# Danio rerio khdrbs2 (KH domain-containing, RNA-binding, signal transduction-associated protein 2)

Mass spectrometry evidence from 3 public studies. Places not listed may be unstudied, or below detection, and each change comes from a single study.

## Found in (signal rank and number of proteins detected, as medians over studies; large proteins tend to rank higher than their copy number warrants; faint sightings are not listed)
  retina; #790 of 1300 (1 study)
  larva; #2200 of 6000 (1 study)
  embryo; #2500 of 7700 (1 study)